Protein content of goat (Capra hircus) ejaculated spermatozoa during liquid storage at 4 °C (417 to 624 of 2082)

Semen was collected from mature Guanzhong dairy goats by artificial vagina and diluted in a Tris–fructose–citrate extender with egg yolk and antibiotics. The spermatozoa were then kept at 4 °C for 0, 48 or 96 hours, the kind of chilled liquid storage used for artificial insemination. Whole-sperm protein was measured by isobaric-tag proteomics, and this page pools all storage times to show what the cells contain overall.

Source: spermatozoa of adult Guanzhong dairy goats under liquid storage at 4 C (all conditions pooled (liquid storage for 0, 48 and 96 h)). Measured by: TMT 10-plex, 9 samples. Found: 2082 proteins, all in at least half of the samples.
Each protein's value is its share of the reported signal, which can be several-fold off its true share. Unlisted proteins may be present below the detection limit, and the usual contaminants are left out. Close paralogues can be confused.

ferritin, mitochondrial (XP_005709472.2): 680 ppm; exportin-7 isoform X3 (XP_017907744.1): 680 ppm; serine/threonine-protein phosphatase 2A 65 kDa regulatory subunit A alpha isoform (XP_017918425.1): 680 ppm; V-type proton ATPase subunit B, brain isoform (XP_005684023.2): 680 ppm; EF-hand calcium-binding domain-containing protein 3 (XP_005694026.1): 680 ppm; olfactomedin-like protein 3 (XP_005677907.1): 680 ppm; testis-expressed sequence 101 protein (XP_017918765.1): 680 ppm; late cornified envelope-like proline-rich protein 1 (XP_017902074.1): 670 ppm; ankyrin and armadillo repeat-containing protein (XP_017921035.1): 670 ppm; radial spoke head 10 homolog B (XP_005697945.1): 670 ppm; radial spoke head 1 homolog isoform X1 (XP_005675696.1): 670 ppm; uncharacterized protein C17orf98 homolog (XP_005693788.1): 670 ppm; mRNA export factor (XP_005688373.1): 660 ppm.
patched domain-containing protein 3-like (XP_017900018.1): 660 ppm; T-complex protein 1 subunit theta-like 2 (XP_017902953.1): 660 ppm; NADH dehydrogenase [ubiquinone] 1 alpha subcomplex subunit 8 (XP_005687095.1): 660 ppm; tetratricopeptide repeat protein 39B-like (XP_017910633.1): 660 ppm; succinyl-CoA ligase (XP_017910879.1): 660 ppm; septin-10 isoform X1 (XP_017910783.1): 660 ppm; 26S proteasome non-ATPase regulatory subunit 2 (XP_017902718.1): 660 ppm; dynactin subunit 1 isoform X10 (XP_017910505.1): 650 ppm; NADH dehydrogenase [ubiquinone] iron-sulfur protein 4, mitochondrial (XP_005694773.1): 650 ppm; glycerol-3-phosphate phosphatase (XP_017896327.1): 650 ppm; LOW QUALITY PROTEIN: axonemal dynein light intermediate polypeptide 1 (XP_005678740.1): 640 ppm; membrane cofactor protein-like (XP_017915457.1): 640 ppm; vesicle-associated membrane protein-associated protein A isoform X1 (XP_017895036.1): 640 ppm.
putative phospholipase B-like 2 (XP_017916669.1): 640 ppm; izumo sperm-egg fusion protein 1 precursor (NP_001274164.1): 630 ppm; lymphocyte expansion molecule (XP_017901990.1): 630 ppm; phospholipase B-like 1 (XP_017903944.1): 630 ppm; malate dehydrogenase, cytoplasmic (XP_005686850.1): 630 ppm; low-density lipoprotein receptor-related protein 8 isoform X3 (XP_017899808.1): 630 ppm; acyl-CoA-binding protein (XP_005676309.1): 630 ppm; inactive ribonuclease-like protein 10 (XP_017909298.1): 630 ppm; outer dense fiber protein 3B (XP_017904481.1): 630 ppm; BTB/POZ domain-containing protein 16 (XP_005698621.1): 620 ppm; phospholipid-transporting ATPase IB-like (XP_017911796.1): 620 ppm; carboxypeptidase D (XP_013827356.2): 620 ppm; nucleoside diphosphate kinase A (XP_005693703.1): 620 ppm.
ras-related protein Rab-14 isoform X1 (XP_017907253.1): 620 ppm; dnaJ homolog subfamily A member 4 isoform X2 (XP_017921827.1): 620 ppm; IQ domain-containing protein F1 (XP_005695956.2): 620 ppm; ubiquitin-like modifier-activating enzyme 1 (XP_017899142.1): 620 ppm; UPF0704 protein C6orf165 homolog isoform X1 (XP_005684757.1): 620 ppm; uncharacterized protein LOC102169433 (XP_017899942.1): 610 ppm; ATP synthase subunit gamma, mitochondrial isoform X2 (XP_017912455.1): 610 ppm; lysozyme-like protein 4 precursor (NP_001272480.1): 610 ppm; zinc finger MYND domain-containing protein 12 (XP_017902045.1): 610 ppm; sulfhydryl oxidase 1 (XP_013825828.2): 610 ppm; isocitrate dehydrogenase (XP_017915719.1): 610 ppm; zona pellucida-binding protein 1 (XP_017903020.1): 610 ppm; calreticulin (XP_005682356.3): 610 ppm.
cilia- and flagella-associated protein 74 (XP_017915437.1): 610 ppm; POC1 centriolar protein homolog B isoform X1 (XP_017903100.1): 600 ppm; glutathione S-transferase omega-2 (XP_005698501.1): 600 ppm; mitochondria-eating protein (XP_017904942.1): 600 ppm; IQ and ubiquitin-like domain-containing protein (XP_005679460.2): 600 ppm; phosphatidylethanolamine-binding protein 4 (XP_005684057.1): 600 ppm; disintegrin and metalloproteinase domain-containing protein 32 (XP_005698902.2): 600 ppm; cytochrome b-c1 complex subunit Rieske, mitochondrial (XP_005691927.3): 600 ppm; XP_017920533.1: 600 ppm; endophilin-B1 isoform X2 (XP_017901184.1): 590 ppm; protein deglycase DJ-1 (XP_005690794.1): 590 ppm; testis-specific serine/threonine-protein kinase 6 (XP_017906990.1): 590 ppm; NADH dehydrogenase [ubiquinone] flavoprotein 3, mitochondrial isoform X1 (XP_017907228.1): 590 ppm.
basal body-orientation factor 1 (XP_013822752.1): 590 ppm; leucine-rich repeat-containing protein 23 (XP_005680987.1): 590 ppm; uncharacterized protein C17orf105 homolog (XP_005693963.1): 590 ppm; carboxylesterase 5A (XP_005692047.2): 590 ppm; disintegrin and metalloproteinase domain-containing protein 1a-like (XP_017900094.1): 580 ppm; mitochondrial import inner membrane translocase subunit TIM44 (XP_005682472.2): 580 ppm; coiled-coil domain-containing protein 38 (XP_017904534.1): 580 ppm; caltrin-like (XP_017919537.1): 580 ppm; oxysterol-binding protein 2 (XP_017916463.1): 580 ppm; sperm surface protein Sp17 (XP_005699636.1): 580 ppm; NADH dehydrogenase [ubiquinone] iron-sulfur protein 8, mitochondrial isoform X2 (XP_017898410.1): 580 ppm; inactive serine protease 54 (XP_005692098.1): 580 ppm; acyl-CoA dehydrogenase family member 10 isoform X3 (XP_017916726.1): 580 ppm.
leucine-rich repeat-containing protein 34 (XP_017905745.1): 570 ppm; LOW QUALITY PROTEIN: serine protease 55 (XP_017908247.1): 570 ppm; epididymal secretory protein E1 (XP_017909464.1): 570 ppm; semaphorin-3F isoform X3 (XP_017922621.1): 570 ppm; mitochondrial carnitine/acylcarnitine carrier protein (XP_005696039.1): 570 ppm; sterile alpha motif domain-containing protein 15 (XP_005686220.1): 570 ppm; IQ domain-containing protein D (XP_005691538.2): 570 ppm; NADH dehydrogenase [ubiquinone] 1 alpha subcomplex subunit 12 isoform X1 (XP_005679884.1): 560 ppm; O(6)-methylguanine-induced apoptosis 2 (XP_005676902.2): 560 ppm; postacrosomal sheath WW domain-binding protein (XP_017904563.1): 560 ppm; protein EFR3 homolog A isoform X2 (XP_017914064.1): 560 ppm; protein FAM205C (XP_017907592.1): 560 ppm; ribose-phosphate pyrophosphokinase 1 (XP_017899937.1): 560 ppm.
LOW QUALITY PROTEIN: beta-hexosaminidase subunit beta (XP_017921250.1): 550 ppm; phosphatidylinositol transfer protein alpha isoform (XP_017919879.1): 550 ppm; glutamate dehydrogenase 1, mitochondrial (XP_005699375.2): 550 ppm; heat shock protein 75 kDa, mitochondrial isoform X2 (XP_017895731.1): 550 ppm; hypoxia up-regulated protein 1 isoform X2 (XP_017915174.1): 550 ppm; LOW QUALITY PROTEIN: leucine-rich repeat and IQ domain-containing protein 4 (XP_005675397.1): 550 ppm; pyruvate dehyrogenase phosphatase catalytic subunit 1 isoform X3 (XP_017913716.1): 550 ppm; casein kinase II subunit alpha (XP_017913151.1): 550 ppm; putative malate dehydrogenase 1B (XP_017922020.1): 550 ppm; testis-expressed sequence 26 protein (XP_005687592.2): 550 ppm; UDP-glucose 4-epimerase (XP_017911185.1): 550 ppm; succinate dehydrogenase [ubiquinone] iron-sulfur subunit, mitochondrial isoform X2 (XP_017910172.1): 550 ppm; cAMP and cAMP-inhibited cGMP 3,5-cyclic phosphodiesterase 10A isoform X2 (XP_013822099.1): 540 ppm.
beta-microseminoprotein (XP_013831148.2): 540 ppm; patatin-like phospholipase domain-containing protein 7 isoform X2 (XP_017911698.1): 540 ppm; NADPH:adrenodoxin oxidoreductase, mitochondrial isoform X1 (XP_017919342.1): 540 ppm; ezrin (XP_017908910.1): 540 ppm; testis-expressed sequence 43 protein (XP_005682748.1): 540 ppm; ecto-ADP-ribosyltransferase 3 isoform X1 (XP_017905085.1): 540 ppm; beta-galactosidase-1-like protein isoform X1 (XP_005676631.1): 540 ppm; epididymal secretory glutathione peroxidase (XP_005696755.1): 540 ppm; calcium-binding mitochondrial carrier protein Aralar1 isoform X2 (XP_017920097.1): 540 ppm; centrin-1 (XP_005697118.2): 530 ppm; acyl carrier protein, mitochondrial (XP_017896451.1): 530 ppm; peptidyl-prolyl cis-trans isomerase A isoform X1 (XP_017902524.1): 530 ppm; protein CASC1 isoform X2 (XP_005680801.1): 530 ppm.
tubulin alpha-8 chain (XP_017904215.1): 530 ppm; V-type proton ATPase subunit C 1 (XP_017913819.1): 530 ppm; disintegrin and metalloproteinase domain-containing protein 5-like (XP_017897252.1): 520 ppm; transmembrane protein 190 isoform X1 (XP_017918559.1): 520 ppm; cytochrome c 2 (XP_005675975.1): 520 ppm; Krueppel-like factor 15 isoform X2 (XP_017922605.1): 520 ppm; aspartyl aminopeptidase isoform X2 (XP_017914476.1): 520 ppm; heat shock protein HSP 90-beta (XP_005696415.1): 520 ppm; transmembrane protein 209 isoform X2 (XP_017902415.1): 520 ppm; NSFL1 cofactor p47 isoform X3 (XP_017913130.1): 520 ppm; spermatogenesis-associated protein 19, mitochondrial (XP_005699688.1): 510 ppm; cilia- and flagella-associated protein 47-like (XP_017900249.1): 510 ppm; thioredoxin reductase 1, cytoplasmic isoform X2 (XP_005680621.1): 510 ppm.
cilia- and flagella-associated protein 69 (XP_005679364.1): 510 ppm; lysozyme-like protein 6 (XP_005694013.1): 510 ppm; nuclear pore complex protein Nup98-Nup96 isoform X3 (XP_017914918.1): 510 ppm; propionyl-CoA carboxylase beta chain, mitochondrial (XP_005675592.2): 510 ppm; monocarboxylate transporter 1 (XP_017901417.1): 510 ppm; leucine-rich repeat and guanylate kinase domain-containing protein (XP_005679541.1): 510 ppm; cancer/testis antigen 47A (XP_017899565.1): 510 ppm; protein FAM228B isoform X4 (XP_017911067.1): 500 ppm; 1-phosphatidylinositol 4,5-bisphosphate phosphodiesterase zeta-1 (XP_005680862.2): 500 ppm; metaxin-2 isoform X2 (XP_017920535.1): 500 ppm; T-complex protein 1 subunit zeta (XP_017896090.1): 500 ppm; methylmalonyl-CoA mutase, mitochondrial (XP_013829326.2): 500 ppm; fibulin-5 isoform X2 (XP_017921700.1): 500 ppm.
electron transfer flavoprotein subunit alpha, mitochondrial (XP_005695165.3): 500 ppm; nucleoporin p54 (XP_005681847.1): 500 ppm; casein kinase II subunit beta (XP_017894103.1): 500 ppm; polycystic kidney disease and receptor for egg jelly-related protein-like (XP_017904564.1): 500 ppm; C-Myc-binding protein (XP_013818432.2): 500 ppm; LOW QUALITY PROTEIN: ornithine aminotransferase, mitochondrial-like (XP_017905605.1): 490 ppm; beta-hexosaminidase subunit alpha (XP_005685238.1): 490 ppm; LOW QUALITY PROTEIN: disintegrin and metalloproteinase domain-containing protein 18-like (XP_017897251.1): 490 ppm; stomatin-like protein 2, mitochondrial (XP_005683886.1): 490 ppm; uncharacterized protein C20orf85 homolog (XP_005688369.1): 490 ppm; galactokinase (XP_017919293.1): 480 ppm; voltage-dependent anion-selective channel protein 3 isoform X2 (XP_017897365.1): 480 ppm; elongation factor 2 (XP_005682629.2): 480 ppm.
serine/threonine-protein phosphatase PGAM5, mitochondrial isoform X1 (XP_017916942.1): 480 ppm; cullin-associated NEDD8-dissociated protein 1 (XP_005680267.2): 480 ppm; interferon-inducible GTPase 5 (XP_017918027.1): 480 ppm; ribonuclease 4 (XP_005685456.1): 480 ppm; hormone-sensitive lipase isoform X2 (XP_017917973.1): 480 ppm; glycerol kinase 2 (XP_005681869.1): 480 ppm; fascin-3 (XP_017903005.1): 480 ppm; tissue alpha-L-fucosidase (XP_005676914.3): 480 ppm; fumarylacetoacetate hydrolase domain-containing protein 2 (XP_017910325.1): 480 ppm; importin-5 (XP_017911913.1): 470 ppm; uncharacterized protein C4orf45 homolog (XP_017916979.1): 470 ppm; zinc-alpha-2-glycoprotein (XP_005697920.2): 470 ppm; coiled-coil domain-containing protein 116, partial (XP_017899883.1): 470 ppm.
basigin (XP_017906002.1): 470 ppm; dynamin-like 120 kDa protein, mitochondrial isoform X4 (XP_005675164.2): 470 ppm; probable 2-oxoglutarate dehydrogenase E1 component DHKTD1, mitochondrial (XP_013823888.2): 470 ppm; sperm-associated antigen 6 (XP_017912578.1): 470 ppm; dnaJ homolog subfamily B member 3 (XP_005678804.1): 470 ppm; phosphate carrier protein, mitochondrial isoform X2 (XP_005680536.1): 470 ppm; lysosomal Pro-X carboxypeptidase isoform X1 (XP_017898920.1): 470 ppm; ADP/ATP translocase 3 (XP_017900044.1): 470 ppm; BAG family molecular chaperone regulator 5 (XP_017921677.1): 460 ppm; ATP synthase subunit d, mitochondrial (XP_005694208.1): 460 ppm; IQ and AAA domain-containing protein 1 (XP_013818486.2): 460 ppm; glutathione S-transferase Mu 1 (XP_017901958.1): 460 ppm; dmX-like protein 2 isoform X2 (XP_005685830.1): 460 ppm.
proliferation-associated protein 2G4 isoform X1 (XP_005680428.1): 460 ppm; fructose-bisphosphate aldolase C (XP_017919797.1): 460 ppm; alpha-aminoadipic semialdehyde synthase, mitochondrial (XP_017902469.1): 460 ppm; ADP/ATP translocase 2 (XP_017900232.1): 460 ppm; heat shock 70 kDa protein 4 (XP_005682987.2): 460 ppm; puromycin-sensitive aminopeptidase (XP_017920452.1): 460 ppm; sperm acrosome-associated protein 5 (XP_005700856.1): 460 ppm; 26S proteasome non-ATPase regulatory subunit 3 (XP_013827807.1): 450 ppm; doublecortin domain-containing protein 2C (XP_017908276.1): 450 ppm; ubiquitin carboxyl-terminal hydrolase isozyme L1 (XP_005681608.1): 450 ppm; coiled-coil domain-containing protein 42A (XP_017919530.1): 450 ppm; Beta-mannosidase (MANBA): 450 ppm; NADH dehydrogenase [ubiquinone] iron-sulfur protein 7, mitochondrial isoform X4 (XP_017905934.1): 450 ppm.
T-complex-associated testis-expressed protein 1 (XP_017894763.1): 450 ppm; sperm-associated acrosin inhibitor isoform X2 (XP_013820951.1): 450 ppm; tetratricopeptide repeat protein 29 (XP_005691259.1): 450 ppm; calcium-binding mitochondrial carrier protein SCaMC-1-like (XP_017901328.1): 440 ppm; choline dehydrogenase, mitochondrial (XP_017922532.1): 440 ppm; cilia- and flagella-associated protein 221 (XP_013825777.2): 440 ppm; protein phosphatase 1A (XP_017909574.1): 440 ppm; elongation factor 1-alpha 1 (XP_005684485.1): 440 ppm; cytochrome c1, heme protein, mitochondrial (XP_017914200.1): 440 ppm; membrane metallo-endopeptidase-like 1 (XP_017915961.1): 440 ppm; UTP--glucose-1-phosphate uridylyltransferase isoform X2 (XP_005686854.1): 440 ppm; inhibitor of carbonic anhydrase isoform X2 (XP_005675610.2): 440 ppm; NADH dehydrogenase [ubiquinone] 1 alpha subcomplex subunit 7 (XP_017906487.1): 440 ppm.